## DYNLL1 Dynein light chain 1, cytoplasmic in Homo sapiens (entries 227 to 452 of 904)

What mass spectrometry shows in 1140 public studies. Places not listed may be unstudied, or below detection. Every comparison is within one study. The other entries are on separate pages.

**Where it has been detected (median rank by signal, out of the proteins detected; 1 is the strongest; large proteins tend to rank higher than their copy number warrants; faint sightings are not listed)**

* sensorimotor cortex | no. 690 of 3200 (1 study)
* N/TERT keratinocytes | no. 840 of 4700 (1 study)
* SW480 and SW620 cells | no. 740 of 3700 (1 study)
* BT40 cells | no. 840 of 4600 (1 study)
* PL45 cells | no. 620 of 2500 (1 study)
* meningioma | no. 580 of 2100 (1 study)
* HSB-2 cells | no. 720 of 3300 (1 study)
* SK-N-BE(2) cells | no. 1000 of 6600 (2 studies, 520 to 1500)
* HCCLM3 cells | no. 960 of 5800 (1 study)
* umbilical vein endothelial cells | no. 810 of 4100 (4 studies, 600 to 1700)
* epithelial cells | no. 670 of 2900 (1 study)
* skull bone marrow | no. 830 of 4300 (1 study)
* pancreatic cancer cells | no. 1100 of 7000 (2 studies, 360 to 1800)
* prostate cancer cells | no. 1200 of 8400 (2 studies, 930 to 1400)
* myoblasts | no. 740 of 3400 (1 study)
* RPTEC/TERT1 cells | no. 730 of 3300 (2 studies, 670 to 800)
* pancreatic ductal adenocarcinoma cells | no. 480 of 1400 (1 study)
* kidney cortex | no. 870 of 4600 (2 studies, 800 to 930)
* granulosa cells | no. 920 of 5200 (2 studies, 790 to 1000)
* nasal epithelium ALI culture | no. 850 of 4300 (1 study)
* CCRF-CEM cells | no. 780 of 3600 (1 study)
* frontal cortex | no. 790 of 3700 (5 studies, 250 to 1200)
* skeletal muscle myotubes | no. 760 of 3400 (2 studies, 470 to 1000)
* Hs 766T cells | no. 640 of 2400 (2 studies, 580 to 690)
* U251 cells | no. 960 of 5400 (3 studies, 950 to 1300)
* iPSC-derived neural stem cells (Homo sapiens with Dengue virus) | no. 500 of 1500 (1 study)
* THP-1 cells (Homo sapiens with Semliki Forest virus) | no. 920 of 4900 (1 study)
* bladder cancer cell lines | no. 910 of 4900 (1 study)
* tonsil | no. 780 of 3600 (2 studies, 410 to 1200)
* HUVEC | no. 1000 of 6300 (6 studies, 490 to 3100)
* substantia nigra | no. 940 of 5000 (2 studies, 800 to 1100)
* MO3.13 cells | no. 590 of 2000 (3 studies, 250 to 680)
* peripheral blood leukemia cells | no. 1000 of 5600 (3 studies, 560 to 1400)
* nasal epithelium ALI culture (Homo sapiens with Severe acute respiratory syndrome coronavirus 2) | no. 870 of 4300 (1 study)
* SUIT-2 cells | no. 640 of 2300 (2 studies, 630 to 650)
* hippocampus | no. 860 of 4100 (3 studies, 550 to 990)
* HUVEC-CS cells | no. 1000 of 5900 (1 study)
* oocytes | no. 590 of 1900 (1 study)
* HT-29 cells | no. 1200 of 7500 (5 studies, 920 to 1500)
* renal proximal tubular epithelial cells | no. 1200 of 7500 (1 study)
* LS180 cells | no. 1400 of 11000 (1 study)
* skin fibroblasts | no. 910 of 4500 (5 studies, 410 to 3000)
* colon mucosa | no. 830 of 3700 (4 studies, 670 to 1300)
* RKO cells | no. 1100 of 6100 (6 studies, 670 to 4700)
* HK-2 cells | no. 920 of 4600 (2 studies, 650 to 1200)
* CFPAC-1 cells | no. 640 of 2200 (2 studies, 610 to 660)
* HPAC cells | no. 640 of 2200 (2 studies, 520 to 760)
* C3A cells | no. 800 of 3400 (1 study)
* Capan-2 cells | no. 670 of 2400 (3 studies, 560 to 2100)
* iPSC-derived neural stem cells | no. 530 of 1500 (1 study)
* iPSC-derived neural stem cells (Homo sapiens with Zika virus) | no. 530 of 1500 (1 study)
* myoblasts (Homo sapiens with Zika virus) | no. 790 of 3300 (1 study)
* cardiac microtissue | no. 790 of 3300 (1 study)
* SU.86.86 cells | no. 1200 of 7900 (1 study)
* HFF-1 cells (Homo sapiens with Human betaherpesvirus 5) | no. 990 of 5100 (1 study)
* urothelial cells (Homo sapiens with BK polyomavirus) | no. 1200 of 7500 (1 study)
* monocyte-derived mature dendritic cells (Homo sapiens with Human alphaherpesvirus 2) | no. 870 of 3900 (1 study)
* hair shaft | no. 290 of 440 (1 study)
* SW620 cells | no. 830 of 3500 (5 studies, 630 to 1300)
* BT-549 cells | no. 1000 of 5400 (2 studies, 360 to 1700)
* P12-ICHIKAWA cells | no. 810 of 3300 (1 study)
* LUHMES cells | no. 960 of 4700 (2 studies, 410 to 1500)
* LNCaP-abl cells | no. 610 of 1900 (1 study)
* NALM-6 cells | no. 1300 of 8100 (1 study)
* endothelial cells | no. 930 of 4300 (1 study)
* KMS-34 cells | no. 960 of 4700 (1 study)
* OKF6/TERT1 cells | no. 910 of 4100 (1 study)
* OECM-1 cells | no. 1200 of 6700 (1 study)
* THP-1 cells (Homo sapiens with Mycobacterium marinum) | no. 780 of 3100 (1 study)
* Huh-7 Lunet cells | no. 740 of 2700 (1 study)
* thyroid | no. 640 of 2000 (2 studies, 500 to 790)
* tear fluid | no. 740 of 2700 (4 studies, 530 to 980)
* monocyte-derived mature dendritic cells (Homo sapiens with Human alphaherpesvirus 1) | no. 890 of 3900 (1 study)
* placental villi | no. 810 of 3200 (1 study)
* monocyte-derived mature dendritic cells | no. 890 of 3900 (1 study)
* HEK293T cells (Homo sapiens with Severe acute respiratory syndrome coronavirus 2) | no. 1000 of 5200 (1 study)
* mature monocyte-derived dendritic cells | no. 880 of 3800 (1 study)
* H1688 cells | no. 670 of 2200 (1 study)
* SQ20B cells | no. 810 of 3200 (1 study)
* induced regulatory T cells | no. 840 of 3500 (1 study)
* HEK293T cells | no. 1000 of 5300 (37 studies, middle half 660 to 1400)
* esophagus | no. 900 of 4000 (4 studies, 340 to 1200)
* melanoma | no. 1100 of 6100 (2 studies, 520 to 1700)
* renal proximal tubular epithelial cells (Homo sapiens with BK polyomavirus) | no. 1200 of 7500 (1 study)
* pancreatic islets | no. 1100 of 5800 (2 studies, 900 to 1300)
* Ishikawa cells | no. 1100 of 5400 (2 studies, 950 to 1200)
* DAOY cells | no. 1100 of 5900 (2 studies, 680 to 1500)
* mature monocyte-derived dendritic cells (Homo sapiens with human herpesvirus 1) | no. 890 of 3800 (1 study)
* placenta | no. 580 of 1600 (3 studies, 280 to 620)
* N/TERT-1 keratinocytes | no. 1200 of 6900 (1 study)
* oral squamous cell carcinoma | no. 980 of 4600 (1 study)
* MOLT-16 cells | no. 850 of 3400 (1 study)
* HMy2.C1R cells | no. 1300 of 7700 (1 study)
* OCI cells | no. 790 of 2900 (1 study)
* urothelial cells | no. 1300 of 7500 (1 study)
* cultured breast cell line | no. 1200 of 6900 (1 study)
* induced pluripotent stem cells | no. 1200 of 6200 (15 studies, middle half 970 to 1600)
* ALL-SIL cells | no. 850 of 3300 (1 study)
* exocrine pancreas | no. 1100 of 5800 (2 studies, 1000 to 1200)
* SiHa cells | no. 560 of 1400 (1 study)
* retinal pigment epithelium | no. 1300 of 7100 (1 study)
* RPMI-8226 cells | no. 1000 of 4900 (3 studies, 830 to 1100)
* SCC61 cells | no. 860 of 3300 (1 study)
* A375 cells | no. 1100 of 5800 (13 studies, middle half 730 to 1800)
* skin | no. 810 of 2900 (11 studies, middle half 530 to 1300)
* WM-266-4 cells | no. 740 of 2500 (1 study)
* HPB-ALL cells | no. 860 of 3200 (1 study)
* upper respiratory tract swabs (Homo sapiens with Severe acute respiratory syndrome coronavirus 2) | no. 520 of 1200 (1 study)
* cardiac organoids | no. 1100 of 5200 (2 studies, 280 to 1900)
* mature monocyte-derived dendritic cells (Homo sapiens with human herpesvirus 2) | no. 930 of 3800 (1 study)
* SUM159PT cells | no. 1100 of 5600 (4 studies, 420 to 3700)
* activated CD4+ T cells | no. 890 of 3400 (1 study)
* acute myeloid leukemia cells | no. 990 of 4300 (1 study)
* MOLT-4 cells | no. 1100 of 5600 (2 studies, 810 to 1500)
* Huh7 cells (Homo sapiens with SARS coronavirus) | no. 1200 of 6500 (1 study)
* DLD-1 cells | no. 940 of 3800 (8 studies, middle half 860 to 1100)
* left atrial appendage | no. 710 of 2200 (1 study)
* NCI-H929 cells | no. 1400 of 8500 (1 study)
* premotor cortex | no. 930 of 3700 (1 study)
* trigeminal ganglion | no. 730 of 2300 (1 study)
* HGEK-16 gingival keratinocytes (Homo sapiens with Aggregatibacter aphrophilus) | no. 880 of 3300 (1 study)
* astrocytes (Homo sapiens with Severe acute respiratory syndrome coronavirus 2) | no. 1100 of 5600 (1 study)
* MCF-7 cells | no. 1000 of 4600 (29 studies, middle half 610 to 2000)
* colorectal tumor | no. 1100 of 5100 (4 studies, 730 to 2700)
* BLM cells | no. 1400 of 7700 (1 study)
* EBC-1 cells | no. 1100 of 5000 (2 studies, 360 to 1800)
* ovarian carcinoma | no. 1000 of 4400 (1 study)
* MIA PaCa-2 cells | no. 1100 of 5100 (11 studies, middle half 660 to 1400)
* SUP-T1 cells | no. 870 of 3100 (1 study)
* A549 cells | no. 1300 of 6500 (24 studies, middle half 770 to 1900)
* C1R cells | no. 740 of 2200 (1 study)
* colon goblet cells | no. 1300 of 6800 (1 study)
* 786-O cells | no. 680 of 1900 (2 studies, 440 to 930)
* HAP1 cells | no. 1300 of 7100 (10 studies, middle half 980 to 1600)
* MV4-11 cells | no. 1300 of 6700 (4 studies, 690 to 2100)
* C-33 A cells | no. 580 of 1400 (1 study)
* tumor pericytes | no. 1200 of 5600 (1 study)
* A549 cells (Homo sapiens with Severe acute respiratory syndrome coronavirus 2) | no. 1100 of 4500 (3 studies, 790 to 1500)
* MRC-5 cells | no. 940 of 3500 (3 studies, 450 to 1400)
* MKN cells | no. 750 of 2200 (1 study)
* H226 cells | no. 900 of 3100 (1 study)
* U937 cells | no. 1200 of 5400 (6 studies, 720 to 2900)
* vertebra bone marrow | no. 1200 of 5400 (1 study)
* breast | no. 1000 of 4200 (4 studies, 970 to 2200)
* JJN-3 cells | no. 1500 of 8400 (1 study)
* A549-hACE2 cells (Homo sapiens with Severe acute respiratory syndrome coronavirus 2) | no. 1300 of 6700 (1 study)
* circulating osteoprogenitor cells | no. 870 of 2900 (1 study)
* SK-OV-3 cells | no. 950 of 3400 (4 studies, 720 to 1100)
* HK-2 cells (Homo sapiens with Severe acute respiratory syndrome coronavirus 2) | no. 1100 of 4300 (1 study)
* A549-hACE2 cells | no. 1300 of 6700 (1 study)
* OCI-Ly1 cells | no. 1500 of 7900 (1 study)
* H4 neuroglioma cells | no. 970 of 3500 (1 study)
* fibroblasts (Homo sapiens with Murine respirovirus) | no. 1400 of 7300 (1 study)
* K562 cells | no. 1300 of 5900 (16 studies, middle half 1100 to 2300)
* interventricular septum | no. 1200 of 5400 (1 study)
* trophoblast stem cells | no. 1100 of 4400 (1 study)
* high-grade glioma | no. 1100 of 4600 (1 study)
* metastatic tumor | no. 760 of 2100 (1 study)
* paraganglioma | no. 970 of 3500 (1 study)
* Caki-1 cells | no. 880 of 2800 (2 studies, 500 to 1200)
* gingival fibroblasts (Homo sapiens with Human alphaherpesvirus 1) | no. 1200 of 5200 (1 study)
* pelvis | no. 1200 of 5400 (1 study)
* MDA-MB-468 cells | no. 1300 of 5600 (5 studies, 550 to 3800)
* HaCaT cells (Homo sapiens with Human alphaherpesvirus 1) | no. 1300 of 5800 (1 study)
* adipocytes | no. 930 of 3000 (1 study)
* subcutaneous adipose tissue | no. 1100 of 3900 (3 studies, 920 to 1200)
* ovary | no. 1000 of 3600 (2 studies, 770 to 1300)
* lung adenocarcinoma cells | no. 1400 of 7100 (2 studies, 770 to 2100)
* HCT116 cells | no. 1300 of 5400 (30 studies, middle half 1100 to 1900)
* LS174T cells | no. 1000 of 3500 (1 study)
* SK-MEL-147 cells | no. 1500 of 8000 (1 study)
* SW480 cells | no. 1300 of 5800 (7 studies, 590 to 3100)
* cardiac fibroblasts | no. 850 of 2400 (1 study)
* kidney tubular epithelial cells | no. 1600 of 9200 (1 study)
* endometrium | no. 1100 of 4000 (1 study)
* nasal mucosa | no. 510 of 860 (1 study)
* bone marrow mesenchymal stromal cells | no. 1200 of 4800 (2 studies, 720 to 1700)
* T24 cells | no. 1400 of 6400 (2 studies, 1000 to 1700)
* EGI-1 cells | no. 1300 of 5800 (1 study)
* JSQ-3 cells | no. 990 of 3300 (1 study)
* AMO-1 cells | no. 1300 of 5300 (1 study)
* monocyte-derived macrophages | no. 1200 of 5000 (8 studies, middle half 810 to 1500)
* ML-2 cells | no. 1300 of 5800 (1 study)
* articular chondrocytes | no. 1500 of 7200 (1 study)
* retina | no. 1100 of 4100 (2 studies, 610 to 1600)
* SK-BR-3 cells | no. 1300 of 5600 (3 studies, 480 to 3600)
* BT12 cells | no. 860 of 2400 (1 study)
* MDA-MB-231 cells | no. 1200 of 4100 (33 studies, middle half 730 to 1800)
* jejunal enteroids | no. 1500 of 6700 (1 study)
* T-47D cells | no. 1100 of 3600 (3 studies, 310 to 1500)
* iPSC-derived cardiomyocytes | no. 1400 of 6100 (6 studies, 640 to 3500)
* tumor | no. 1400 of 6200 (1 study)
* THP-1 macrophages (Homo sapiens with Vaccinia virus) | no. 1500 of 7200 (1 study)
* BPH1 cells | no. 720 of 1600 (1 study)
* THP-1 cells | no. 1400 of 5900 (13 studies, middle half 550 to 1500)
* iPSC-derived astrocytes | no. 1500 of 6800 (4 studies, 710 to 2700)
* HGEK-16 gingival keratinocytes | no. 1000 of 3100 (1 study)
* HepaRG cells | no. 840 of 2100 (2 studies, 470 to 1200)
* astrocytes (Homo sapiens with Human immunodeficiency virus 1 with Severe acute respiratory syndrome coronavirus 2) | no. 1400 of 5600 (1 study)
* T cells | no. 1200 of 4200 (6 studies, 140 to 2800)
* craniopharyngioma | no. 1100 of 3600 (1 study)
* left ventricle | no. 1400 of 6100 (2 studies, 530 to 2300)
* HFE cells | no. 750 of 1700 (1 study)
* uterine fluid | no. 910 of 2400 (1 study)
* MelJuso cells | no. 1100 of 3400 (1 study)
* A431/CCKBR cells | no. 1100 of 3500 (1 study)
* glioblastoma stem cells | no. 1000 of 2900 (2 studies, 960 to 1000)
* glomerulus | no. 800 of 1900 (1 study)
* HCT-15 cells | no. 1400 of 5900 (2 studies, 1400 to 1500)
* wound fluid | no. 510 of 750 (1 study)
* colorectal adenoma | no. 1300 of 5200 (2 studies, 1000 to 1700)
* A549 cells (Homo sapiens with Human adenovirus C serotype 5) | no. 1400 of 5600 (1 study)
* coronary artery endothelial cells | no. 1300 of 4700 (3 studies, 640 to 1800)
* MRC-5 cells (Homo sapiens with Simian adenovirus Y25 with Severe acute respiratory syndrome coronavirus 2) | no. 1400 of 5900 (1 study)
* induced neurons | no. 1400 of 5900 (5 studies, 510 to 1600)
* NB4 cells | no. 1500 of 6000 (1 study)
* 3D intestinal model (Homo sapiens with Entamoeba histolytica) | no. 660 of 1200 (1 study)
* lymph node | no. 850 of 2000 (1 study)
* oral squamous cell carcinoma tissue | no. 780 of 1700 (1 study)
* Calu-3 cells (Homo sapiens with Severe acute respiratory syndrome coronavirus 2) | no. 1600 of 7400 (4 studies, 670 to 2000)
* A549 cells (Homo sapiens with Simian adenovirus Y25 with Severe acute respiratory syndrome coronavirus 2) | no. 1500 of 6400 (1 study)
* brain organoids (Homo sapiens with Oropouche virus) | no. 1400 of 5200 (1 study)
* RS4;11 cells | no. 1500 of 5800 (1 study)
* HPAF-II cells | no. 1200 of 3800 (2 studies, 540 to 1800)
* HFFF-TERT fibroblasts | no. 1600 of 6900 (2 studies, 1400 to 1700)
* NUGC cells | no. 910 of 2200 (1 study)